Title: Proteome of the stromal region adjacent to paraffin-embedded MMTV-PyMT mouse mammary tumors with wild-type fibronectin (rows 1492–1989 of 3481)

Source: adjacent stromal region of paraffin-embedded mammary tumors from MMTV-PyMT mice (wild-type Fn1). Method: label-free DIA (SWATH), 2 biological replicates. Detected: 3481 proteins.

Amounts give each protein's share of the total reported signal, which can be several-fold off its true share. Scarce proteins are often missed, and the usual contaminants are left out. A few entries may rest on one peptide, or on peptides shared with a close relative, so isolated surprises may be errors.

- Pofut2 [Q8VHI3]  32 ppm, seen in 1 of 2
- Plch1 [Q4KWH5]  32 ppm
- Ifi30 [Q9ESY9]  32 ppm
- C9 [P06683]  32 ppm
- Mecp2 [Q9Z2D6]  32 ppm
- Acin1 [Q9JIX8]  32 ppm
- H6pd [Q8CFX1]  32 ppm
- Ecm1 [Q61508]  32 ppm
- Pabpc2 [Q62029]  32 ppm, seen in 1 of 2
- Lifr [P42703]  32 ppm
- Ap2a2 [P17427]  32 ppm
- Mcts1 [Q9DB27]  32 ppm
- Nme3 [Q9WV85]  32 ppm
- Ptprf [A2A8L5]  32 ppm
- Gnas [P63094]  32 ppm
- Tgfb1 [P04202]  32 ppm
- Banf1 [O54962]  32 ppm
- Mat2a [Q3THS6]  32 ppm
- Pnpo [Q91XF0]  32 ppm
- Gar1 [Q9CY66]  32 ppm
- Snx1 [Q9WV80]  32 ppm
- Psmd9 [Q9CR00]  32 ppm
- Fam162a [Q9D6U8]  32 ppm
- QNG1 [G3X8U3]  32 ppm
- Eif3k [Q9DBZ5]  31 ppm
- Plpbp [Q9Z2Y8]  31 ppm
- Pdlim7 [Q3TJD7]  31 ppm
- Mcam [Q8R2Y2]  31 ppm
- Lin7c [O88952]  31 ppm
- Il1rap [Q61730]  31 ppm
- Iigp1 [Q9QZ85]  31 ppm
- Pgm2 [Q7TSV4]  31 ppm
- Lsm2 [O35900]  31 ppm
- Ccdc71 [Q8VEG0]  31 ppm
- Idh3g [P70404]  31 ppm
- Npl [Q9DCJ9]  31 ppm
- Il18bp [Q9Z0M9]  31 ppm
- Padi2 [Q08642]  31 ppm
- Gstm5 [P48774]  31 ppm
- Phf20l1 [Q8CCJ9]  31 ppm
- Grn [P28798]  31 ppm
- Clint1 [Q99KN9]  31 ppm
- Ncam1 [P13595]  31 ppm
- Smarca4 [Q3TKT4]  31 ppm
- Srp14 [P16254]  31 ppm
- Copg1 [Q9QZE5]  31 ppm
- Stk26/Stk24 [Q99JT2]  31 ppm
- Tomm34 [Q9CYG7]  31 ppm
- Tm9sf4 [Q8BH24]  31 ppm
- L [Q04188]  30 ppm
- Sugt1 [Q9CX34]  30 ppm
- Bzw1 [Q9CQC6]  30 ppm
- Txnrd1 [Q9JMH6]  30 ppm
- Pmm1/Pmm2 [O35621]  30 ppm
- Rac2 [Q05144]  30 ppm
- Pbdc1 [Q9D0B6]  30 ppm
- Acy1 [Q99JW2]  30 ppm
- Atp6v1d [P57746]  30 ppm
- Acaa1a [Q921H8]  30 ppm
- Emc7 [Q9EP72]  30 ppm
- H1-3 [P43277]  30 ppm
- Rap1b [Q99JI6]  30 ppm
- Rab5a [Q9CQD1]  30 ppm
- Nmral1 [Q8K2T1]  30 ppm
- Bclaf1 [Q8K019]  30 ppm
- Dad1 [P61804]  30 ppm
- Nasp [Q99MD9]  30 ppm
- Stc2 [O88452]  30 ppm
- Myh14 [Q6URW6]  30 ppm
- Rab8b [P61028]  30 ppm
- Cfl2 [P45591]  30 ppm
- Ubxn1 [Q922Y1]  30 ppm
- Cbx5 [Q61686]  30 ppm
- Arid1a/Anxa1 [A2BH40]  30 ppm
- Rpl22l1 [Q9D7S7]  30 ppm
- Eif3m [Q99JX4]  30 ppm
- Oxsr1 [Q6P9R2]  30 ppm
- Uba2 [Q9Z1F9]  30 ppm
- Pqbp1 [Q91VJ5]  30 ppm
- Gcdh [Q60759]  30 ppm
- Hnrnpdl [Q9Z130]  29 ppm
- Ndufb4 [Q9CQC7]  29 ppm
- Cdc37 [Q61081]  29 ppm
- Snrpb2 [Q9CQI7]  29 ppm
- Ppil1 [Q9D0W5]  29 ppm
- Ermp1 [Q3UVK0]  29 ppm
- Capn2 [O08529]  29 ppm
- Slc4a1 [P04919]  29 ppm
- Cldn3 [Q9Z0G9]  29 ppm
- Pdlim4 [P70271]  29 ppm
- Urod [P70697]  29 ppm
- Lamb1 [P02469]  29 ppm
- Dpp4 [P28843]  29 ppm
- Cmpk2 [Q3U5Q7]  29 ppm
- Mapre1 [Q61166]  29 ppm
- Ak1 [Q9R0Y5]  29 ppm
- Nop58 [Q6DFW4]  28 ppm
- Cdc5l [Q6A068]  28 ppm
- Map4 [P27546]  28 ppm
- Tiprl [Q8BH58]  28 ppm
- Ubl5 [Q9EPV8]  28 ppm
- Acsl4 [Q9QUJ7]  28 ppm
- Eif5b [Q05D44]  28 ppm
- Comt [O88587]  28 ppm
- Snx6 [Q6P8X1]  28 ppm
- Clic4 [Q9QYB1]  28 ppm
- Snrpc [Q62241]  28 ppm
- Ap1g1 [P22892]  28 ppm
- Ptpn1 [P35821]  28 ppm
- Nsf [P46460]  28 ppm
- Tars1 [Q9D0R2]  28 ppm
- Atxn10 [P28658]  28 ppm
- Oat [P29758]  28 ppm
- Ndufa8 [Q9DCJ5]  28 ppm
- Ndufv2 [Q9D6J6]  28 ppm
- Ndufa2 [Q9CQ75]  28 ppm
- Rer1 [Q9CQU3]  28 ppm
- Casp6 [O08738]  28 ppm
- Ddx42 [Q810A7]  28 ppm
- Arpin [Q9D0A3]  28 ppm
- Ndufs8 [Q8K3J1]  28 ppm
- Ubqln1 [Q8R317]  28 ppm
- Ddx18 [Q8K363]  28 ppm
- Nup54 [Q8BTS4]  28 ppm
- Dop1b [Q3UHQ6]  28 ppm
- Cpd [O89001]  28 ppm
- Cyb5b [Q9CQX2]  28 ppm
- C1qa [P98086]  28 ppm
- Trrap [Q80YV3]  27 ppm
- Rnase4 [Q9JJH1]  27 ppm
- Glul [P15105]  27 ppm
- gag [G4V4Z2]  27 ppm, seen in 1 of 2
- Pycr2/Pycr1 [Q922Q4]  27 ppm
- Cnbp [P53996]  27 ppm
- Tm9sf3 [Q9ET30]  27 ppm
- Psmd1 [Q3TXS7]  27 ppm
- Csde1 [Q91W50]  27 ppm
- Thyn1 [Q91YJ3]  27 ppm
- Slc25a10 [Q9QZD8]  27 ppm
- Eif1a [Q60872]  27 ppm
- Irf2bpl [Q8K3X4]  27 ppm
- Fkbp10 [Q61576]  27 ppm
- Chmp1b2 [Q9CQD4]  27 ppm
- Pla2g7 [Q60963]  27 ppm
- Cope [O89079]  27 ppm
- Nagk [Q9QZ08]  27 ppm
- Tcirg1 [Q91W06]  27 ppm
- Gmppb [Q8BTZ7]  27 ppm
- Pitpna [P53810]  27 ppm
- Surf4 [Q64310]  27 ppm
- Cisd2 [Q9CQB5]  27 ppm
- Stat3 [P42227]  27 ppm
- Clic6 [Q8BHB9]  27 ppm
- Rps6ka1/Rps6ka3 [P18653]  27 ppm
- Psmd4 [O35226]  27 ppm
- Igkv4-55 [A0A0B4J1I9]  27 ppm
- Bcat2 [O35855]  27 ppm
- Ndufb10 [Q9DCS9]  27 ppm
- Memo1 [Q91VH6]  27 ppm
- Ighv4-1 [A0A075B5R5]  27 ppm
- Pdcl3 [Q8BVF2]  27 ppm
- Csnk1a1 [Q8BK63]  27 ppm
- Stx12 [Q9ER00]  26 ppm
- Atp6v1c2/Atp6v1c1 [Q99L60]  26 ppm
- Tma7 [Q8K003]  26 ppm
- Aldh3a2 [P47740]  26 ppm
- Uchl3 [Q9JKB1]  26 ppm
- Mrpl17 [Q9D8P4]  26 ppm
- Strn/Strn3 [O55106]  26 ppm, seen in 1 of 2
- Acsl6 [Q91WC3]  26 ppm, seen in 1 of 2
- Pnn [O35691]  26 ppm
- Cops7a [Q9CZ04]  26 ppm
- Rab11fip5 [Q8R361]  26 ppm
- Usp14 [Q9JMA1]  26 ppm
- Eif3i [Q9QZD9]  26 ppm
- Btf3 [Q3UJR8]  26 ppm
- Lgals9 [O08573]  26 ppm
- Rufy1 [Q8BIJ7]  26 ppm
- Eny2 [Q9JIX0]  26 ppm
- Igkv1-135 [A0A0B4J1H7]  26 ppm, seen in 1 of 2
- Bphl [Q8R164]  26 ppm
- Ide [Q9JHR7]  26 ppm
- Gars1 [Q9CZD3]  26 ppm
- Tra2a [Q6PFR5]  26 ppm
- Klhl12 [Q8BZM0]  26 ppm, seen in 1 of 2
- H2-T23 [P06339]  26 ppm
- Copz1 [P61924]  26 ppm
- Arsb [P50429]  26 ppm
- Myadm [O35682]  26 ppm
- Rbpms [Q9WVB0]  26 ppm
- Pfdn1 [Q9CWM4]  26 ppm
- Tor1aip1 [Q921T2]  26 ppm
- Steap4 [Q923B6]  26 ppm
- F11r [O88792]  26 ppm
- Vamp3 [P63024]  26 ppm
- Cbr4 [Q91VT4]  26 ppm, seen in 1 of 2
- Eloc [P83940]  26 ppm
- Ranbp3 [Q9CT10]  26 ppm
- Pfas [Q5SUR0]  26 ppm
- Col4a5 [Q63ZW6]  26 ppm
- Rangap1 [P46061]  26 ppm
- Rexo2 [Q9D8S4]  26 ppm
- Pdxk [Q8K183]  26 ppm
- Atp6v1g1 [Q9CR51]  26 ppm, seen in 1 of 2
- Msra [Q9D6Y7]  26 ppm
- Atad3a [Q925I1]  26 ppm
- Sord [Q64442]  26 ppm
- Pacsin2 [Q9WVE8]  26 ppm
- Rab27a [Q9ERI2]  26 ppm
- Luc7l3 [Q5SUF2]  26 ppm
- Igkv8-30 [A0A140T8M3]  25 ppm
- Stoml2 [Q99JB2]  25 ppm
- Gsta4 [P24472]  25 ppm
- Akr1c6 [P70694]  25 ppm
- Hacd3 [Q8K2C9]  25 ppm
- Iars1 [Q8BU30]  25 ppm
- Nbr1 [P97432]  25 ppm, seen in 1 of 2
- Magt1 [Q9CQY5]  25 ppm
- Sf3b6 [P59708]  25 ppm
- Abcf1 [Q6P542]  25 ppm
- Cops8 [Q8VBV7]  25 ppm
- Nipsnap1 [O55125]  25 ppm
- Ehd3 [Q9QXY6]  25 ppm
- Pls3 [Q99K51]  25 ppm
- Dnajb11 [Q99KV1]  25 ppm
- Clec10a [P49300]  25 ppm
- Zmpste24 [Q80W54]  25 ppm
- Apeh [Q8R146]  25 ppm
- Imp3 [Q921Y2]  25 ppm
- Rnaset2a/Rnaset2b [C0HKG5]  25 ppm
- Ap3b1 [Q9Z1T1]  25 ppm
- Mcm2 [P97310]  25 ppm
- Serpinb1a [Q9D154]  25 ppm
- Lamtor1 [Q9CQ22]  25 ppm
- Timm50 [Q9D880]  25 ppm
- Sec23a [Q01405]  25 ppm
- Ogdh [Q60597]  25 ppm
- Chchd2 [Q9D1L0]  25 ppm
- Cenpv [Q9CXS4]  25 ppm
- Nop10 [Q9CQS2]  25 ppm
- Dcps [Q9DAR7]  25 ppm
- Map2k1 [P31938]  25 ppm
- Crkl [P47941]  25 ppm
- Top2a/Top2b [Q01320]  25 ppm
- Xpo1 [Q6P5F9]  25 ppm
- Ubr4 [A2AN08]  25 ppm
- Dync1i2 [O88487]  25 ppm
- Sdf2l1 [Q9ESP1]  25 ppm
- Ppih [Q9D868]  25 ppm
- Mrpl40 [Q9Z2Q5]  25 ppm
- Mpdu1 [Q9R0Q9]  25 ppm
- Prpsap2/Prpsap1 [Q8R574]  25 ppm
- Pcolce [Q61398]  25 ppm
- Gatd3 [Q9D172]  25 ppm
- Sh3pxd2b [A2AAY5]  25 ppm
- Dguok [Q9QX60]  25 ppm
- Adissp [F8WIU1]  25 ppm
- Sp100 [O35892]  24 ppm
- Echdc3 [Q9D7J9]  24 ppm
- Glb1 [P23780]  24 ppm
- Ndufa12 [Q7TMF3]  24 ppm
- Dhcr7 [O88455]  24 ppm
- Fis1 [Q9CQ92]  24 ppm
- Icam1 [P13597]  24 ppm
- Ndufb7 [Q9CR61]  24 ppm
- Ubap2l [Q80X50]  24 ppm
- Acat2 [Q8CAY6]  24 ppm
- Gyg1 [Q9R062]  24 ppm
- Hagh [Q99KB8]  24 ppm
- Supt16h [Q920B9]  24 ppm
- Chdh [Q8BJ64]  24 ppm
- Ggt1 [Q60928]  24 ppm
- Tmed3 [Q78IS1]  24 ppm
- Vasp [P70460]  24 ppm
- Dhrs1 [Q99L04]  24 ppm
- Pnkp [Q9JLV6]  24 ppm
- Smarcb1 [Q9Z0H3]  24 ppm
- Smu1 [Q3UKJ7]  24 ppm
- App [P12023]  24 ppm
- Sf3a3 [Q9D554]  24 ppm
- Aifm1 [Q9Z0X1]  24 ppm
- Necap2 [Q9D1J1]  24 ppm
- Aga [Q64191]  24 ppm
- Ccar2 [Q8VDP4]  24 ppm
- Epb41l5 [Q8BGS1]  24 ppm
- Idh3a [Q9D6R2]  24 ppm
- Ddx23 [D3Z0M9]  24 ppm
- Nup35 [Q8R4R6]  24 ppm
- Acadsb [Q9DBL1]  24 ppm
- Aimp2 [Q8R010]  24 ppm
- Maoa [Q64133]  24 ppm
- Prpf4 [Q9DAW6]  24 ppm
- Cox7a2 [P48771]  24 ppm
- Gmps [Q3THK7]  24 ppm
- Oas1a [P11928]  24 ppm
- Tmem33 [Q9CR67]  24 ppm
- Igkv6-13 [A0A075B5N7]  23 ppm
- Mars1 [Q68FL6]  23 ppm
- B4gat1 [Q8BWP8]  23 ppm, seen in 1 of 2
- Bhmt [O35490]  23 ppm, seen in 1 of 2
- Spcs2 [Q9CYN2]  23 ppm
- U2af1 [Q9D883]  23 ppm
- Upf1 [Q9EPU0]  23 ppm
- Cisd1 [Q91WS0]  23 ppm
- Rab8a [P55258]  23 ppm
- Myo1b [P46735]  23 ppm
- Abce1 [P61222]  23 ppm
- Kif5b [Q61768]  23 ppm
- Scpep1 [Q920A5]  23 ppm
- Selenof [Q9ERR7]  23 ppm
- Rigi [Q6Q899]  23 ppm
- Brip1os [Q6NXM5]  23 ppm
- Ik [Q9Z1M8]  23 ppm
- Caprin1 [Q60865]  23 ppm
- Bdh1 [Q80XN0]  23 ppm
- Ttn [A2ASS6]  23 ppm
- Poglut1 [Q8BYB9]  23 ppm
- Ebp [P70245]  23 ppm
- Mri1 [Q9CQT1]  23 ppm
- Ifi204 [P0DOV2]  23 ppm
- Ethe1 [Q9DCM0]  23 ppm
- Cacybp [Q9CXW3]  23 ppm
- Chlsn [A0A0G2JEY4]  23 ppm
- Pabpc4 [A3KFU5]  23 ppm
- Ccdc6 [D3YZP9]  23 ppm
- Ighv3-6 [P18531]  23 ppm
- Stab1 [Q8R4Y4]  23 ppm
- Nkain4 [Q9JMG4]  23 ppm, seen in 1 of 2
- Srsf11 [E9Q6E5]  23 ppm
- Mcrip1 [Q3UGS4]  22 ppm
- Itgb4 [A2A863]  22 ppm
- Cnpy4 [Q8BQ47]  22 ppm
- Dsg2 [O55111]  22 ppm
- Eya1 [P97767]  22 ppm, seen in 1 of 2
- Ifi44l [Q9BDB7]  22 ppm, seen in 1 of 2
- Sms [P97355]  22 ppm, seen in 1 of 2
- Dhrs4 [Q99LB2]  22 ppm
- Hsd17b8 [P50171]  22 ppm
- F10 [O88947]  22 ppm
- Kpna3 [O35344]  22 ppm
- Rnf169 [Q8C6B8]  22 ppm
- Actl6a [Q9Z2N8]  22 ppm
- Grpel1 [Q99LP6]  22 ppm
- Slc25a24 [Q8BMD8]  22 ppm
- Cops6 [O88545]  22 ppm
- Arfip1 [G5E8V9]  22 ppm
- Igkv3-5 [A0A140T8M6]  22 ppm
- Csnk2a1 [Q60737]  22 ppm
- Dera [Q91YP3]  22 ppm
- Tpr [F6ZDS4]  22 ppm
- Cfp [P11680]  22 ppm, seen in 1 of 2
- Ugt1a7 [Q6ZQM8]  22 ppm
- Nenf [Q9CQ45]  22 ppm
- Tln2 [Q71LX4]  22 ppm
- Plod2 [Q9R0B9]  22 ppm
- Tor1b [Q9ER41]  22 ppm
- Rcn1 [Q05186]  22 ppm
- Nudt5 [Q9JKX6]  22 ppm
- Sh3bgrl2 [Q8BG73]  22 ppm
- Pak3/Pak2 [Q61036]  22 ppm
- Cckbr [P56481]  22 ppm, seen in 1 of 2
- Ceacam1 [P31809]  22 ppm
- Pfkm [P47857]  22 ppm
- Tnip2 [Q99JG7]  22 ppm
- C1s1 [Q8CG14]  22 ppm
- Trnt1 [Q8K1J6]  22 ppm
- Ndufs7 [Q9DC70]  22 ppm
- Acp5 [Q05117]  22 ppm
- Lzic [Q8K3C3]  22 ppm
- Smarcc2 [Q6PDG5]  22 ppm
- Fip1l1 [Q9D824]  22 ppm
- Ufd1 [P70362]  22 ppm
- Hsph1 [Q61699]  22 ppm
- Myef2 [Q8C854]  22 ppm
- Rab21 [P35282]  22 ppm
- Ttc38 [A3KMP2]  22 ppm
- Csf1r [P09581]  22 ppm
- Sun2 [Q8BJS4]  22 ppm
- Src/Lyn [P05480]  22 ppm
- Rab29 [Q91YQ1]  22 ppm
- Casp1 [P29452]  22 ppm
- C8b [Q8BH35]  22 ppm
- Irgm1 [Q60766]  22 ppm
- Dr1 [Q91WV0]  22 ppm
- Epdr1 [Q99M71]  21 ppm
- Zranb2 [Q9R020]  21 ppm
- Glyr1 [Q922P9]  21 ppm
- Gnpda1 [O88958]  21 ppm
- Aars1 [Q8BGQ7]  21 ppm
- Pdcd5 [P56812]  21 ppm
- Hnrnpul1 [Q8VDM6]  21 ppm
- Minpp1 [Q9Z2L6]  21 ppm
- Ugdh [O70475]  21 ppm
- Rcn2 [Q8BP92]  21 ppm
- Atl3 [Q91YH5]  21 ppm
- Akr7a2 [Q8CG76]  21 ppm
- Hmbs [P22907]  21 ppm
- Nudt16l1 [Q8VHN8]  21 ppm
- Myof [Q69ZN7]  21 ppm
- Fam32a [Q9CR80]  21 ppm
- Reep5 [Q60870]  21 ppm
- Stard10 [Q9JMD3]  21 ppm
- Prpf8 [Q99PV0]  21 ppm
- Psmf1 [Q8BHL8]  21 ppm
- Bpgm [P15327]  21 ppm
- Rab3a [P63011]  21 ppm
- Ddx46 [Q569Z5]  21 ppm
- Qki [Q9QYS9]  21 ppm
- Acyp2 [P56375]  21 ppm
- Naa50 [Q6PGB6]  21 ppm
- Ifit1 [Q64282]  21 ppm
- Rsf1 [E9PWW9]  21 ppm, seen in 1 of 2
- Slc25a1 [Q8JZU2]  21 ppm
- Ctbp2 [P56546]  21 ppm
- Ptpn2 [Q06180]  21 ppm
- Nsdhl [Q9R1J0]  21 ppm
- Srrm1 [Q52KI8]  21 ppm
- Thop1 [Q8C1A5]  21 ppm, seen in 1 of 2
- Tinagl1 [Q99JR5]  21 ppm
- Aacs [Q9D2R0]  21 ppm
- Pdcd4 [Q61823]  21 ppm
- Lyz1 [P17897]  21 ppm
- Pla2g4a [P47713]  21 ppm
- Thrsp [Q62264]  21 ppm, seen in 1 of 2
- Cd200 [O54901]  21 ppm
- Arl3 [Q9WUL7]  21 ppm
- Itgb2 [P11835]  21 ppm
- Itga3 [Q62470]  21 ppm
- Prpf3 [Q922U1]  21 ppm, seen in 1 of 2
- Bzw2 [Q2L4X1]  21 ppm
- Ca12 [Q8CI85]  20 ppm
- Gnaq [P21279]  20 ppm
- Sh3gl1 [Q62419]  20 ppm
- Ncald [Q91X97]  20 ppm
- Trappc5 [Q9CQA1]  20 ppm
- scFv B8E5 [Q6KB05]  20 ppm
- Bpifb5 [Q3UQ05]  20 ppm, seen in 1 of 2
- Uchl5 [Q9WUP7]  20 ppm
- Pcmt1 [P23506]  20 ppm
- Snta1/Sntb2/Sntb1 [Q61234]  20 ppm
- Cox7b [P56393]  20 ppm
- Grb2 [Q60631]  20 ppm
- Khdrbs3 [Q9R226]  20 ppm
- Ssr3 [Q9DCF9]  20 ppm
- Plbd1 [Q8VCI0]  20 ppm
- Ppp1r12a [Q9DBR7]  20 ppm
- Pea15 [Q62048]  20 ppm
- Epb41l2 [O70318]  20 ppm
- Ptbp3 [Q8BHD7]  20 ppm
- Chd4 [Q6PDQ2]  20 ppm
- Lman2l [P59481]  20 ppm
- Atp6v1h [Q8BVE3]  20 ppm
- Eif2a [Q8BJW6]  20 ppm
- Adss2 [P46664]  20 ppm
- Nhlrc3 [Q8CCH2]  20 ppm
- Fubp3 [A2AJ72]  20 ppm
- Myo18a [Q9JMH9]  20 ppm
- Pfkp [Q9WUA3]  20 ppm
- Serpinb9 [O08797]  20 ppm
- Araf/Raf1 [P04627]  20 ppm
- Igkv9-124 [A0A075B5K2]  20 ppm
- Hdhd2 [Q3UGR5]  20 ppm
- Stx6 [Q9JKK1]  20 ppm
- Ybx3 [Q9JKB3]  20 ppm
- Mtpn [P62774]  20 ppm
- Akr1b7 [P21300]  20 ppm
- Ndufa9 [Q9DC69]  20 ppm
- Nhp2 [Q9CRB2]  20 ppm
- Ttll12 [Q3UDE2]  20 ppm
- Cpsf7 [Q8BTV2]  20 ppm
- Strap [Q9Z1Z2]  20 ppm
- Entpd1 [P55772]  20 ppm
- Ikbkb [O88351]  20 ppm, seen in 1 of 2
- Klc3 [Q91W40]  20 ppm
- Bcap31 [Q61335]  20 ppm
- Creb1 [Q01147]  20 ppm
- Creld2 [Q9CYA0]  20 ppm
- Dctn3 [Q9Z0Y1]  20 ppm
- Alad [P10518]  19 ppm
- Ifi205a [Q8CGE8]  19 ppm
- Casp3 [P70677]  19 ppm
- Hibadh [Q99L13]  19 ppm
- Nop16 [Q9CPT5]  19 ppm, seen in 1 of 2
- Ano1 [Q8BHY3]  19 ppm
- Igfbp7 [Q61581]  19 ppm
- Sec24d [Q6NXL1]  19 ppm
- Nup210 [Q9QY81]  19 ppm
- Fbxo22 [Q78JE5]  19 ppm
- Ppp2r3d [Q8K1A4]  19 ppm
- Ptrh2 [Q8R2Y8]  19 ppm
- Ndufa10 [Q99LC3]  19 ppm
- Htra2 [Q9JIY5]  19 ppm
- Pigq [A0A140LIE2]  19 ppm
- Atp2a3 [Q64518]  19 ppm
- Prkaca [P05132]  19 ppm
- Slc25a12 [Q8BH59]  19 ppm
- Uso1 [Q9Z1Z0]  19 ppm
- Echdc2 [Q3TLP5]  19 ppm